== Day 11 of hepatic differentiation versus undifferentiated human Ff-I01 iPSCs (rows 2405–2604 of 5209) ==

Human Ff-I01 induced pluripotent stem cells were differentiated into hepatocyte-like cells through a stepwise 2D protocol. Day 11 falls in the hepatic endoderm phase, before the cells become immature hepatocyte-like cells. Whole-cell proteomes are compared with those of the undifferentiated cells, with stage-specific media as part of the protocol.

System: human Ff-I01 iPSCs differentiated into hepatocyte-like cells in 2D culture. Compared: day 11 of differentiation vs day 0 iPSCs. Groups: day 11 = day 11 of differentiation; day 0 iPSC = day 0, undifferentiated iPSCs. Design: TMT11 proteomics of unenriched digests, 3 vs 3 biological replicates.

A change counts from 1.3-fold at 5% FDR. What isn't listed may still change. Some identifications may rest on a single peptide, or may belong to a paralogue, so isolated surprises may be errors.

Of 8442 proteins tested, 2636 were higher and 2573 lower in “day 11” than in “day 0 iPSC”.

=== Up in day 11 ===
ZNF580	2.4×, 2/2 agree, q=0.03
EDEM1	2.4×, 2/2 agree, q=0.02
REEP5	2.4×, 3/3 agree, q=0.0005
E7ETU3	2.4×, 3/3 agree, q=0.0001
PIGK	2.4×, 3/3 agree, q=0.0002
MAL2	2.4×, 3/3 agree, q=0.0007
NUP210	2.4×, 3/3 agree, q=0.0001
COMMD2	2.4×, 3/3 agree, q=0.0007
ECHDC2	2.4×, 3/3 agree, q=0.008
TMX2	2.4×, 3/3 agree, q=0.0003
CYB5R1	2.4×, 3/3 agree, q=0.0002
H1-4	2.4×, 3/3 agree, q=0.0004
TMEM59	2.4×, 3/3 agree, q=0.002
CYB5R3	2.4×, 3/3 agree, q=0.0002
EDEM3	2.4×, 3/3 agree, q=0.0006
TMEM179B	2.4×, 3/3 agree, q=0.002
RFFL	2.4×, 3/3 agree, q=0.002
DCXR	2.4×, 3/3 agree, q=0.0005
NMU	2.4×, 3/3 agree, q=0.004
SCO2	2.4×, 3/3 agree, q=0.0007
TXNDC15	2.4×, 3/3 agree, q=0.002
RAB1A	2.4×, 3/3 agree, q=0.0001
TRPM4	2.4×, 3/3 agree, q=0.01
LRRC3	2.4×, 3/3 agree, q=0.01
PDLIM1	2.4×, 3/3 agree, q=0.0001
ZBTB34	2.4×, 3/3 agree, q=0.0009
FAM177A1	2.4×, 3/3 agree, q=0.001
ECHS1	2.4×, 3/3 agree, q=0.0002
FBN1	2.4×, 3/3 agree, q=0.004
PRKCSH	2.4×, 3/3 agree, q=0.0002
ILVBL	2.4×, 3/3 agree, q=0.0002
RASSF4	2.4×, 3/3 agree, q=0.002
ELF1	2.4×, 3/3 agree, q=0.004
MYO1D	2.4×, 3/3 agree, q=0.0002
CNTNAP3	2.4×, 3/3 agree, q=0.002
PLEC	2.4×, 3/3 agree, q=0.0006
SEMA3B	2.4×, 3/3 agree, q=0.004
IL1RAP	2.4×, 3/3 agree, q=0.02
UNC93B1	2.4×, 3/3 agree, q=0.005
PTPRD	2.4×, 3/3 agree, q=0.01
ACVR1	2.4×, 3/3 agree, q=0.0009
KIF16B	2.4×, 3/3 agree, q=0.0003
EMD	2.4×, 3/3 agree, q=0.0001
C11orf57	2.4×, 3/3 agree, q=0.001
CYB5A	2.4×, 3/3 agree, q=0.0006
CLCC1	2.4×, 3/3 agree, q=0.0002
PLPP3	2.4×, 3/3 agree, q=0.001
SUMF2	2.4×, 3/3 agree, q=0.0002
TMED10	2.4×, 3/3 agree, q=0.0001
XYLT2	2.4×, 3/3 agree, q=0.002
NFXL1	2.4×, 3/3 agree, q=0.0002
COL6A1	2.4×, 3/3 agree, q=0.0006
ABCD1	2.4×, 3/3 agree, q=0.004
IGFBP5	2.4×, 2/2 agree, q=0.006
PC	2.4×, 3/3 agree, q=0.0008
REEP3	2.4×, 3/3 agree, q=0.002
PYGB	2.4×, 3/3 agree, q=0.0002
INF2	2.4×, 3/3 agree, q=0.0002
ANGPTL2	2.4×, 3/3 agree, q=0.001
IGSF3	2.4×, 3/3 agree, q=0.0004
EMC10	2.4×, 3/3 agree, q=0.005
SNX19	2.4×, 3/3 agree, q=0.005
RHOF	2.4×, 3/3 agree, q=0.02
GLRX5	2.4×, 3/3 agree, q=0.0006
MEST	2.3×, 3/3 agree, q=0.0008
GAS2L1	2.3×, 3/3 agree, q=0.01
GPR107	2.3×, 3/3 agree, q=0.0004
ALG1	2.3×, 3/3 agree, q=0.0002
ZNF493	2.3×, 3/3 agree, q=0.03
HAS2	2.3×, 3/3 agree, q=0.005
HSD17B12	2.3×, 3/3 agree, q=0.0002
CAMSAP3	2.3×, 3/3 agree, q=0.0003
MAN2A1	2.3×, 3/3 agree, q=0.0001
ANXA4	2.3×, 3/3 agree, q=0.002
RCOR3	2.3×, 3/3 agree, q=0.0002
ING5	2.3×, 3/3 agree, q=0.005
SDK1	2.3×, 3/3 agree, q=0.01
EFNB1	2.3×, 3/3 agree, q=0.0004
VRK2	2.3×, 3/3 agree, q=0.0005
SRC	2.3×, 3/3 agree, q=0.0002
RSPRY1	2.3×, 3/3 agree, q=0.0008
TPM4	2.3×, 3/3 agree, q=0.003
MYO1B	2.3×, 3/3 agree, q=0.0002
OS9	2.3×, 3/3 agree, q=0.0003
MOV10	2.3×, 3/3 agree, q=0.0001
GAA	2.3×, 3/3 agree, q=0.0007
LAMTOR3	2.3×, 3/3 agree, q=0.0005
SMPD2	2.3×, 3/3 agree, q=0.007
AKAP1	2.3×, 3/3 agree, q=0.001
RPL37	2.3×, 3/3 agree, q=0.004
HMGCL	2.3×, 3/3 agree, q=0.0002
ADGRA3	2.3×, 3/3 agree, q=0.002
PSTPIP2	2.3×, 3/3 agree, q=0.003
LIN52	2.3×, 2/2 agree, q=0.02
RAB7A	2.3×, 3/3 agree, q=0.0002
NACC2	2.3×, 3/3 agree, q=0.003
ALG13	2.3×, 3/3 agree, q=0.001
SMAD3	2.3×, 3/3 agree, q=0.005
ALG11	2.3×, 3/3 agree, q=0.002
TDG	2.3×, 3/3 agree, q=0.002

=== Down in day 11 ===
METTL2B	2.1×, 3/3 agree, q=0.001
DIS3L2	2.1×, 3/3 agree, q=0.0005
PSMD5	2.1×, 3/3 agree, q=0.0004
EIF2AK2	2.1×, 3/3 agree, q=0.0007
ATG7	2.1×, 3/3 agree, q=0.002
UBR2	2.1×, 3/3 agree, q=0.0006
NUDT2	2.1×, 3/3 agree, q=0.001
GSTM2	2.1×, 3/3 agree, q=0.002
RAB3C	2.1×, 3/3 agree, q=0.003
POLI	2.1×, 3/3 agree, q=0.001
IARS1	2.1×, 3/3 agree, q=0.0003
ABL2	2.1×, 3/3 agree, q=0.005
PITHD1	2.1×, 3/3 agree, q=0.0008
RWDD1	2.1×, 2/2 agree, q=0.01
DTYMK	2.1×, 3/3 agree, q=0.0003
DRG2	2.1×, 3/3 agree, q=0.0009
KIFBP	2.1×, 3/3 agree, q=0.0006
KLC2	2.1×, 3/3 agree, q=0.0009
KDM3B	2.1×, 3/3 agree, q=0.0003
RFC2	2.1×, 3/3 agree, q=0.0006
PRAG1	2.1×, 3/3 agree, q=0.002
KATNA1	2.1×, 3/3 agree, q=0.0008
DFFA	2.1×, 3/3 agree, q=0.001
PALS2	2.1×, 3/3 agree, q=0.0002
BARGIN	2.1×, 3/3 agree, q=0.002
NOB1	2.1×, 3/3 agree, q=0.0008
NCOA2	2.1×, 3/3 agree, q=0.0007
IFT74	2.1×, 3/3 agree, q=0.003
LSM1	2.1×, 3/3 agree, q=0.0007
PDCD6IP	2.1×, 3/3 agree, q=0.0004
CRLF3	2.1×, 3/3 agree, q=0.0007
C12orf57	2.1×, 3/3 agree, q=0.0004
PTRHD1	2.1×, 3/3 agree, q=0.002
DNAJB6	2.1×, 3/3 agree, q=0.0008
MARS1	2.1×, 3/3 agree, q=0.0004
LGALSL	2.1×, 3/3 agree, q=0.001
STAT1	2.1×, 3/3 agree, q=0.0005
TSEN54	2.1×, 3/3 agree, q=0.004
ATF7IP	2.1×, 3/3 agree, q=0.0004
RPL38	2.1×, 3/3 agree, q=0.0004
RPL18A	2.1×, 3/3 agree, q=0.0003
ZIC2	2.1×, 2/2 agree, q=0.01
LDLRAP1	2.1×, 3/3 agree, q=0.001
HGH1	2.1×, 3/3 agree, q=0.0008
LAGE3	2.1×, 3/3 agree, q=0.002
SEC14L2	2.1×, 3/3 agree, q=0.03
NARS	2.1×, 3/3 agree, q=0.002
MAPK9	2.1×, 3/3 agree, q=0.005
AP4S1	2.1×, 3/3 agree, q=0.001
IMPA2	2.1×, 3/3 agree, q=0.003
SMN1	2×, 3/3 agree, q=0.0006
SIX5	2×, 3/3 agree, q=0.006
PROSER1	2×, 3/3 agree, q=0.002
CDC26	2×, 3/3 agree, q=0.0007
EEF1A1	2×, 3/3 agree, q=0.0003
EIF1	2×, 3/3 agree, q=0.0003
TOMM34	2×, 3/3 agree, q=0.001
DTD1	2×, 3/3 agree, q=0.008
HARS1	2×, 3/3 agree, q=0.0006
PEA15	2×, 3/3 agree, q=0.007
ACY1	2×, 3/3 agree, q=0.0008
SMAP1	2×, 3/3 agree, q=0.001
KIF22	2×, 3/3 agree, q=0.0004
KCTD9	2×, 3/3 agree, q=0.004
CCT5	2×, 3/3 agree, q=0.0004
MTAP	2×, 3/3 agree, q=0.002
GTF2I	2×, 3/3 agree, q=0.0009
ORC4	2×, 3/3 agree, q=0.001
PANK4	2×, 3/3 agree, q=0.001
NUBP2	2×, 3/3 agree, q=0.0005
PNO1	2×, 3/3 agree, q=0.0009
TUBB8	2×, 3/3 agree, q=0.001
TCN2	2×, 2/2 agree, q=0.04
C9orf78	2×, 3/3 agree, q=0.002
PELO	2×, 3/3 agree, q=0.0007
DHRS11	2×, 3/3 agree, q=0.002
PEAK1	2×, 3/3 agree, q=0.01
FASN	2×, 3/3 agree, q=0.0002
ZPR1	2×, 3/3 agree, q=0.0005
CACNA2D2	2×, 3/3 agree, q=0.001
SNRPD1	2×, 3/3 agree, q=0.0004
APITD1	2×, 2/2 agree, q=0.02
TRIM11	2×, 3/3 agree, q=0.003
ANAPC5	2×, 3/3 agree, q=0.0007
UBE4B	2×, 3/3 agree, q=0.0004
NCAM1	2×, 3/3 agree, q=0.001
PSMA5	2×, 3/3 agree, q=0.0004
PA2G4	2×, 3/3 agree, q=0.0005
RSU1	2×, 3/3 agree, q=0.0003
AHCYL2	2×, 3/3 agree, q=0.003
PAPSS2	2×, 3/3 agree, q=0.0005
GTF2E1	2×, 3/3 agree, q=0.0004
PGM2	2×, 3/3 agree, q=0.0004
RBCK1	2×, 2/2 agree, q=0.02
FTO	2×, 3/3 agree, q=0.001
COPG2	2×, 3/3 agree, q=0.0005
TTC26	2×, 3/3 agree, q=0.007
NEDD1	2×, 3/3 agree, q=0.001
PBDC1	2×, 3/3 agree, q=0.0007
ATM	2×, 3/3 agree, q=0.001